VIT_01s0011g06630, Eukaryotic translation initiation factor 3 subunit I in Vitis vinifera

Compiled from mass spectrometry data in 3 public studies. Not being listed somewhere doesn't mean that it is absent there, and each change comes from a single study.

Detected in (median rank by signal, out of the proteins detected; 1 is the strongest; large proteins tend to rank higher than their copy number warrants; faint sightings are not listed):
  leaf petiole (Vitis vinifera with Grapevine red blotch virus) — rank 380 of 4000 (1 study)
  leaf petiole — rank 460 of 3900 (1 study)
  leaf — rank 540 of 2900 (1 study)
  leaf (Vitis vinifera with Grapevine red blotch virus) — rank 580 of 3000 (1 study)
  young leaf (Vitis vinifera with Grapevine red blotch virus) — rank 700 of 2400 (1 study)
  berry skin — rank 470 of 1000 (1 study)
  young leaf — rank 740 of 2400 (1 study)
  berry skin (Vitis vinifera with Vitis berlandieri with Vitis riparia) — rank 500 of 1000 (1 study)
  berry skin (Vitis vinifera with Vitis labrusca) — rank 460 of 820 (1 study)
  berry mesocarp — rank 780 of 1400 (1 study)

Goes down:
  veraison vs pre-veraison [berry mesocarp of Niagara Rosada grapevine]: 1.5× (n=3)
  post-veraison vs pre-veraison [berry mesocarp of Niagara Rosada grapevine]: 2.2× (n=3)